# At5g58110 AT5g58110/k21l19_90 in Arabidopsis thaliana [AT5G58110]

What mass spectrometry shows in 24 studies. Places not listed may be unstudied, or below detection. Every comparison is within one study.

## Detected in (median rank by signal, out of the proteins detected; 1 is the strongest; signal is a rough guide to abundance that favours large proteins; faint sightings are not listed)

* root	#2000 of 7100 (4 studies, 600 to 3600)
* shoot	#2400 of 6000 (3 studies, 2400 to 2900)
* cell suspension culture	#2200 of 4800 (1 study)
* seedling	#2400 of 5400 (9 studies, middle half 2000 to 2600)
* rosette	#2400 of 4000 (2 studies, 1700 to 3100)
* whole plant	#2700 of 4600 (5 studies, 2200 to 3600)
* seed	#3500 of 7800 (1 study)
* cultured cells	#3000 of 4700 (2 studies, 1700 to 4300)

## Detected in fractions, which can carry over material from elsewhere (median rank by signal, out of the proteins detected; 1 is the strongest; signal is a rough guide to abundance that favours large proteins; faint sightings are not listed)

* cell suspension culture, soluble fraction	#1600 of 6000 (1 study)

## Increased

* Arabidopsis thaliana Col-0 plants; nitrogen starvation vs control with nitrogen: 2.3x (n=4)
* Arabidopsis thaliana plants; nitrogen starvation vs control with nitrogen, in atg5 knockout: 1.9x (n=4)
* Arabidopsis thaliana plants; nitrogen starvation vs control with nitrogen, in atg7 knockout: 1.7x (n=4)
* Arabidopsis thaliana plants; nitrogen starvation vs control with nitrogen, in atg8 nine-gene mutant: 1.8x (n=4)

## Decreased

* Arabidopsis thaliana Col-0 plants; carbon starvation vs control with carbon: 13x (n=4)
* Arabidopsis thaliana plants; carbon starvation vs control with carbon, in atg5 knockout: 2.2x (n=4)
* Arabidopsis thaliana plants; carbon starvation vs control with carbon, in atg7 knockout: 5.3x (n=4)
* Arabidopsis thaliana plants; carbon starvation vs control with carbon, in atg8 nine-gene mutant: 26x (n=4)